Branched chain amino acid transport ATP-binding protein (SCO2012) in Streptomyces coelicolor

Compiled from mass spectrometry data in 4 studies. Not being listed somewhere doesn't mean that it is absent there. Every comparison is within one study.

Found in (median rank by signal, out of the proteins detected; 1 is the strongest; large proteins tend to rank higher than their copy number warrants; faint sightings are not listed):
  cultured cells | no. 530 of 1900 (4 studies, 310 to 690)

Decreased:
  strain 2H1I vs wild type [Streptomyces coelicolor colonies grown on SFM agar]: 2.1-fold (n=3)
  strain 8H1B vs wild type [Streptomyces coelicolor colonies grown on SFM agar]: 1.7-fold (n=3)
  strain 9H1A vs wild type [Streptomyces coelicolor colonies grown on SFM agar]: 2.7-fold (n=3)
  strain 9H1B vs wild type [Streptomyces coelicolor colonies grown on SFM agar]: 1.7-fold (n=3)